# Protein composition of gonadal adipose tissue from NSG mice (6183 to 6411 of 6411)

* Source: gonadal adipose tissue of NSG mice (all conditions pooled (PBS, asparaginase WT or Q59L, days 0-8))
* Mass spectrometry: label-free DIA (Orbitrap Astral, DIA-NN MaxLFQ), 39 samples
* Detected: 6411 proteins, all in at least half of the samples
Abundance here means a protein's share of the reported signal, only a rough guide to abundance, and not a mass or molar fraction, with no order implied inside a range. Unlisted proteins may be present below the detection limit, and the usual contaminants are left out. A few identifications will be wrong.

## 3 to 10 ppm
Gene	Protein id	Protein
Abca7	Q91V24	ATP-binding cassette sub-family A member 7
Abcc3	B2RX12	ATP-binding cassette sub-family C member 3
Abl1	P00520	Tyrosine-protein kinase ABL1
Adcy9	P51830	Adenylate cyclase type 9
Aff4	Q9ESC8	AF4/FMR2 family member 4
Amz2	Q400C8	Archaemetzincin-2
Armcx3	Q8BHS6	Armadillo repeat-containing X-linked protein 3
Atp13a3	Q5XF89	Polyamine-transporting ATPase 13A3
Aven	Q9D9K3	Cell death regulator Aven
Bbs1	Q3V3N7	BBSome complex member BBS1
Bmal1	Q9WTL8	Basic helix-loop-helix ARNT-like protein 1
Castor2	Q8CAB8	Cytosolic arginine sensor for mTORC1 subunit 2
Ccdc141	E9Q8Q6	Coiled-coil domain-containing protein 141
Cebpz	P53569	CCAAT/enhancer-binding protein zeta
Clca3a1	Q9QX15	Calcium-activated chloride channel regulator 3A-1
Cyyr1	Q8VIH7	Cysteine and tyrosine-rich protein 1
Dbr1	Q923B1	Lariat debranching enzyme
Dennd5a	Q6PAL8	DENN domain-containing protein 5A
Dnajc28	Q8VCE1	DnaJ homolog subfamily C member 28
Dnmbp	Q6TXD4	Dynamin-binding protein
Dok1	P97465	Docking protein 1
E2f4	Q8R0K9	Transcription factor E2F4
Ercc3	P49135	General transcription and DNA repair factor IIH helicase/translocase subunit XPB
Exosc7	Q9D0M0	Exosome complex exonuclease RRP42
Fads2	Q9Z0R9	Acyl-CoA 6-desaturase
Fam110c	Q8VE94	Protein FAM110C
Fam120b	Q6RI63	Constitutive coactivator of peroxisome proliferator-activated receptor gamma
Fdft1	P53798	Squalene synthase
Fem1aa	Q9Z2G1	Protein fem-1 homolog A-A
Flt1	P35969	Vascular endothelial growth factor receptor 1
Fuca2	Q99KR8	Plasma alpha-L-fucosidase
Gas2l1	Q8JZP9	GAS2-like protein 1
Gkap1	Q9JMB0	G kinase-anchoring protein 1
Grpel2	O88396	GrpE protein homolog 2, mitochondrial
Helz2	E9QAM5	3'-5' exoribonuclease HELZ2
Hpf1	Q8CFE2	Histone PARylation factor 1
Hpgd	Q8VCC1	15-hydroxyprostaglandin dehydrogenase [NAD(+)]
Hycc1	Q6P9N1	Hyccin
Ints5	Q8CHT3	Integrator complex subunit 5
Ints8	Q80V86	Integrator complex subunit 8
Irag1	Q9WUX5	Inositol 1,4,5-triphosphate receptor associated 1
Kctd6	Q8BNL5	BTB/POZ domain-containing protein KCTD6
Kin	Q8K339	DNA/RNA-binding protein KIN17
Klc3	Q91W40	Kinesin light chain 3
Kptn	Q8VCX6	KICSTOR complex protein kaptin
Map2k7	Q8CE90	Dual specificity mitogen-activated protein kinase kinase 7
Map3k3	Q61084	Mitogen-activated protein kinase kinase kinase 3
Mark1	Q8VHJ5	Serine/threonine-protein kinase MARK1
Mcm3ap	Q9WUU9	Germinal-center associated nuclear protein
Mical2	Q8BML1	[F-actin]-monooxygenase MICAL2
Mlh1	Q9JK91	DNA mismatch repair protein Mlh1
Mpeg1	A1L314	Macrophage-expressed gene 1 protein
Mpzl2	O70255	Myelin protein zero-like protein 2
Mtcl2	E1U8D0	Microtubule cross-linking factor 2
Mtss2	Q6P9S0	Protein MTSS 2
Nek1	P51954	Serine/threonine-protein kinase Nek1
Nek3	Q9R0A5	Serine/threonine-protein kinase Nek3
Nemp1	Q6ZQE4	Nuclear envelope integral membrane protein 1
Nkap	Q9D0F4	NF-kappa-B-activating protein
Nphp1	Q9QY53	Nephrocystin-1
Nr2f2	P43135	COUP transcription factor 2
Nradd	Q8CJ26	Death domain-containing membrane protein NRADD
Nvl	Q9DBY8	Nuclear valosin-containing protein-like
Otulin	Q3UCV8	Ubiquitin thioesterase otulin
Oxct2b/Oxct2a	Q9ESL0	Succinyl-CoA:3-ketoacid coenzyme A transferase 2B, mitochondrial
Pde3a	Q9Z0X4	cGMP-inhibited 3',5'-cyclic phosphodiesterase 3A
Phospho2	Q9D9M5	Pyridoxal phosphate phosphatase PHOSPHO2
Plekhm2	Q80TQ5	Pleckstrin homology domain-containing family M member 2
Plod2	Q9R0B9	Procollagen-lysine,2-oxoglutarate 5-dioxygenase 2
Pold4	Q9CWP8	DNA polymerase delta subunit 4
Polr3d	Q91WD1	DNA-directed RNA polymerase III subunit RPC4
Porcn	Q9JJJ7	Protein-serine O-palmitoleoyltransferase porcupine
Ppp1r13b	Q62415	Apoptosis-stimulating of p53 protein 1
Ppp1r9a	Q7TN74	Neurabin-1
Prepl	Q8C167	Prolyl endopeptidase-like
Prrg3	Q6PAQ9	Transmembrane gamma-carboxyglutamic acid protein 3
Psmc3ip	O35047	Homologous-pairing protein 2 homolog
Ptpn4	Q9WU22	Tyrosine-protein phosphatase non-receptor type 4
Rab44	Q8CB87	Ras-related protein Rab-44
Rbks	Q8R1Q9	Ribokinase
Rcbtb1	Q6NXM2	RCC1 and BTB domain-containing protein 1
Reep1	Q8BGH4	Receptor expression-enhancing protein 1
Rfc1	P35601	Replication factor C subunit 1
Rilpl2	Q99LE1	RILP-like protein 2
Rin2	Q9D684	Ras and Rab interactor 2
Rrp12	Q6P5B0	RRP12-like protein
Scamp2	Q9ERN0	Secretory carrier-associated membrane protein 2
Sema3c	Q62181	Semaphorin-3C
Sgf29	Q9DA08	SAGA-associated factor 29
Sipa1l3	G3X9J0	Signal-induced proliferation-associated 1-like protein 3
Slc25a25	A2ASZ8	Mitochondrial adenyl nucleotide antiporter SLC25A25
Slc25a44	Q8BGF9	Solute carrier family 25 member 44
Smap	Q9R0P4	Small acidic protein
Smc4	Q8CG47	Structural maintenance of chromosomes protein 4
Snx14	Q8BHY8	Sorting nexin-14
Sqle	P52019	Squalene monooxygenase
St3gal6	Q8VIB3	Type 2 lactosamine alpha-2,3-sialyltransferase
Suds3	Q8BR65	Sin3 histone deacetylase corepressor complex component SDS3
Sumo3	Q9Z172	Small ubiquitin-related modifier 3
Surf2	P09926	Surfeit locus protein 2
Syf2	Q9D198	Pre-mRNA-splicing factor SYF2
Sync	Q9EPM5	Syncoilin
Tamalin	Q9JJA9	General receptor for phosphoinositides 1-associated scaffold protein
TCAIM	Q66JZ4	T-cell activation inhibitor, mitochondrial
Tcf20	Q9EPQ8	Transcription factor 20
Tie1	Q06806	Tyrosine-protein kinase receptor Tie-1
Tmem131	O70472	Transmembrane protein 131
Tmem53	Q9D0Z3	Transmembrane protein 53
Tnrc6a	Q3UHK8	Trinucleotide repeat-containing gene 6A protein
Trim24	Q64127	Transcription intermediary factor 1-alpha
Trmt11	Q9CWH5	tRNA (guanine(10)-N(2))-methyltransferase TRMT11
Tsen54	Q8C2A2	tRNA-splicing endonuclease subunit Sen54
Upp1	P52624	Uridine phosphorylase 1
Usp38	Q8BW70	Ubiquitin carboxyl-terminal hydrolase 38
Utp4	Q8R2N2	U3 small nucleolar RNA-associated protein 4 homolog
Vasn	Q9CZT5	Vasorin
Zmiz2	Q8CIE2	Zinc finger MIZ domain-containing protein 2
Zmym4	A2A791	Zinc finger MYM-type protein 4

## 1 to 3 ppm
Gene name	Accession	Protein
2310061I04Rik	B8JJ69	RIKEN cDNA 2310061I04 gene
Aasdhppt	Q9CQF6	L-aminoadipate-semialdehyde dehydrogenase-phosphopantetheinyl transferase
Akap11	E9Q777	A kinase anchor protein 11
Angptl3	Q9R182	Angiopoietin-related protein 3
Ano8	Q6PB70	Anoctamin-8
Bbs7	Q8K2G4	BBSome complex member BBS7
Btbd9	Q8C726	BTB/POZ domain-containing protein 9
Bud13	Q8R149	BUD13 homolog
Camk1d	Q8BW96	Calcium/calmodulin-dependent protein kinase type 1D
Ccdc9b	A3KGF9	Coiled-coil domain-containing protein 9B
Cdh16	O88338	Cadherin-16
Cdkn1c	P49919	Cyclin-dependent kinase inhibitor 1C
Cox4i2	Q91W29	Cytochrome c oxidase subunit 4 isoform 2, mitochondrial
Ctcf	Q61164	Transcriptional repressor CTCF
Ctrb1	Q9CR35	Chymotrypsinogen B
Cyct	P00015	Cytochrome c, testis-specific
Cyp2u1	Q9CX98	Cytochrome P450 2U1
Ddx28	Q9CWT6	Probable ATP-dependent RNA helicase DDX28
Def6	Q8C2K1	Differentially expressed in FDCP 6
Dennd1b	Q3U1T9	DENN domain-containing protein 1B
Dgkq	Q6P5E8	Diacylglycerol kinase theta
Dhx37	Q6NZL1	DEAH (Asp-Glu-Ala-His) box polypeptide 37
Dnajb9	Q9QYI6	DnaJ homolog subfamily B member 9
Eeig2	Q8BQS4	EEIG family member 2
Elf2	Q9JHC9	ETS-related transcription factor Elf-2
Ephb4	P54761	Ephrin type-B receptor 4
Exd2	Q8VEG4	Exonuclease 3'-5' domain-containing protein 2
Exosc1	Q9DAA6	Exosome complex component CSL4
Fam210a	Q8BGY7	Protein FAM210A
Fem1b	Q9Z2G0	Protein fem-1 homolog B
Glt8d1	Q6NSU3	Glycosyltransferase 8 domain-containing protein 1
Irgm2	A0A140LIF8	Immunity-related GTPase family M protein 2
Itgb1bp1	O35671	Integrin beta-1-binding protein 1
Jmjd1c	Q69ZK6	Probable JmjC domain-containing histone demethylation protein 2C
Kalrn	A2CG49	Kalirin
Katna1	Q9WV86	Katanin p60 ATPase-containing subunit A1
Kbtbd4	Q8R179	Kelch repeat and BTB domain-containing protein 4
Kctd21	Q3URF8	BTB/POZ domain-containing protein KCTD21
Kctd3	Q8BFX3	BTB/POZ domain-containing protein KCTD3
Khnyn	Q80U38	Protein KHNYN
Klf13	Q9JJZ6	Krueppel-like factor 13
Klhl2	Q8JZP3	Kelch-like protein 2
Klhl42	Q8BFQ9	Kelch-like protein 42
Lamc3	Q9R0B6	Laminin subunit gamma-3
Lrrk2	Q5S006	Leucine-rich repeat serine/threonine-protein kinase 2
Lyst	P97412	Lysosomal-trafficking regulator
Lztr1	Q9CQ33	Leucine-zipper-like transcriptional regulator 1
Mga	A2AWL7	MAX gene-associated protein
Mrps18c	Q8R2L5	Small ribosomal subunit protein bS18m
Msl1	Q6PDM1	Male-specific lethal 1 homolog
Mthfsd	Q3URQ7	Methenyltetrahydrofolate synthase domain-containing protein
Mtmr14	Q8VEL2	Phosphatidylinositol-3,5-bisphosphate 3-phosphatase MTMR14
Nacc1	Q7TSZ8	Nucleus accumbens-associated protein 1
Nbr1	P97432	Next to BRCA1 gene 1 protein
Nedd1	P33215	Protein NEDD1
Nfya	P23708	Nuclear transcription factor Y subunit alpha
Nhej1	Q3KNJ2	Non-homologous end-joining factor 1
Nhlrc1	Q8BR37	E3 ubiquitin-protein ligase NHLRC1
Nipa1	Q8BHK1	Magnesium transporter NIPA1
Nol8	Q3UHX0	Nucleolar protein 8
Nop16	Q9CPT5	Nucleolar protein 16
Osmr	O70458	Oncostatin-M-specific receptor subunit beta
Pfdn4	Q3UWL8	Prefoldin subunit 4
Phrf1	A6H619	PHD and RING finger domain-containing protein 1
Pik3r2	O08908	Phosphatidylinositol 3-kinase regulatory subunit beta
Plcl1	Q3USB7	Inactive phospholipase C-like protein 1
Pnisr	A2AJT4	Arginine/serine-rich protein PNISR
Polr3b	P59470	DNA-directed RNA polymerase III subunit RPC2
Prpf40b	Q80W14	Pre-mRNA-processing factor 40 homolog B
Prr12	E9PYL2	Proline-rich protein 12
Prr14	Q7TPN9	Proline-rich protein 14
Ptbp2	Q91Z31	Polypyrimidine tract-binding protein 2
Ptcd1	Q8C2E4	Pentatricopeptide repeat-containing protein 1, mitochondrial
Rab11fip2	G3XA57	Rab11 family-interacting protein 2
Radil	Q69Z89	Ras-associating and dilute domain-containing protein
Rapgef6	Q5NCJ0	Rap guanine nucleotide exchange factor (GEF) 6
Rbm43	Q99J64	RNA-binding protein 43
Retreg2	Q6NS82	Reticulophagy regulator 2
Rreb1	Q3UH06	Ras-responsive element-binding protein 1
Rrp7a	Q9D1C9	Ribosomal RNA-processing protein 7 homolog A
Rrp8	Q9DB85	Ribosomal RNA-processing protein 8
Rtn4rl2	Q7M6Z0	Reticulon-4 receptor-like 2
S1pr1	O08530	Sphingosine 1-phosphate receptor 1
Samd4a	Q8CBY1	Protein Smaug homolog 1
Sap18	O55128	Histone deacetylase complex subunit SAP18
Sgtb	Q8VD33	Small glutamine-rich tetratricopeptide repeat-containing protein beta
Siae	P70665	Sialate O-acetylesterase
Smg8	Q8VE18	Nonsense-mediated mRNA decay factor SMG8
Sphk1	Q8CI15	Sphingosine kinase 1
Srebf1	Q9WTN3	Sterol regulatory element-binding protein 1
Stk11ip	Q3TAA7	Serine/threonine-protein kinase 11-interacting protein
Syvn1	Q9DBY1	E3 ubiquitin-protein ligase synoviolin
Tab2	Q99K90	TGF-beta-activated kinase 1 and MAP3K7-binding protein 2
Tab3	Q571K4	TGF-beta-activated kinase 1 and MAP3K7-binding protein 3
Tada3	Q8R0L9	Transcriptional adapter 3
Terf2ip	Q91VL8	Telomeric repeat-binding factor 2-interacting protein 1
Tmem59	Q9QY73	Transmembrane protein 59
Tram1	Q91V04	Translocating chain-associated membrane protein 1
Trappc2	Q9CQP2	Trafficking protein particle complex subunit 2
Trdmt1	O55055	tRNA (cytosine(38)-C(5))-methyltransferase
Trps1	Q925H1	Zinc finger transcription factor Trps1
Tsc22d2	E9Q7M2	TSC22 domain family protein 2
Ulk3	Q3U3Q1	Serine/threonine-protein kinase ULK3
Urb1	Q571H0	Nucleolar pre-ribosomal-associated protein 1
Usp48	Q3V0C5	Ubiquitin carboxyl-terminal hydrolase 48
Wdr43	Q6ZQL4	WD repeat-containing protein 43
Wdr54	Q9R0D8	WD repeat-containing protein 54
Xylt2	Q9EPL0	Xylosyltransferase 2
Zfp384	E9Q1A5	Zinc finger protein 384
Zgpat	Q8VDM1	Zinc finger CCCH-type with G patch domain-containing protein
Znf503	Q7TMA2	Zinc finger protein 503